# Equus caballus ATP1B3, Sodium/potassium-transporting ATPase subunit beta

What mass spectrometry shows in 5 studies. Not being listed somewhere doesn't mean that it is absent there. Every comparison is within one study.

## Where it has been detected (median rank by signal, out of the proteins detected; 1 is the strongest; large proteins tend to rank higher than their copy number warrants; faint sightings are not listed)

• superficial digital flexor tendon: no. 470 of 4600 (1 study)
• deep digital flexor tendon: no. 540 of 3900 (1 study)
• common digital extensor tendon: no. 560 of 3800 (1 study)
• myofibroblasts: no. 620 of 3200 (1 study)
• articular cartilage: no. 640 of 3000 (1 study)
• yolk sac fluid: no. 320 of 660 (1 study)
• endometrium: no. 1200 of 2000 (1 study)